# LOC119873859, Heat shock cognate 71 kDa protein in Canis lupus

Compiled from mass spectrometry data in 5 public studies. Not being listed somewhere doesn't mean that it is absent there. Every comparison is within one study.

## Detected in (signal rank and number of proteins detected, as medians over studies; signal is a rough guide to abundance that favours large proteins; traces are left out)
- endothelial colony-forming cells	#43 of 7200 (1 study)

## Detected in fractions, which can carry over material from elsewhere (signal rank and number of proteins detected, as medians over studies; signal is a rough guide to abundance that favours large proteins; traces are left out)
- MDCK cells, extracellular vesicles	#12 of 680 (2 studies, 11 to 13)
- adipose-derived mesenchymal stem cells, culture medium	#16 of 580 (2 studies, 7 to 24)